# CTHT_0073800 – Putative recessive suppressor of secretory protein in Chaetomium thermophilum [G0SHY3]

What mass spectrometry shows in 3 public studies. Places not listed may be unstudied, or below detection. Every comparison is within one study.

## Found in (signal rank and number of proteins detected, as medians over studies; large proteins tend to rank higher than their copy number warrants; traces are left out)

mycelium — no. 560 of 3700 (1 study)
cultured cells — no. 2300 of 5000 (1 study)

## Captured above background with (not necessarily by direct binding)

SND3-TwinStrep/CCDC47-FLAG pull-down vs wild-type control pull-down — anti-FLAG pull-downs from Chaetomium thermophilum membranes — quantified only in SND3/CCDC47 IP (n=4)
SND3-TwinStrep/CCDC47-FLAG pull-down vs wild-type control pull-down, both in the ribosome-pellet fraction — ribosome-pellet fraction of anti-FLAG pull-downs from Chaetomium thermophilum membranes — quantified only in SND3/CCDC47 pellet (n=4)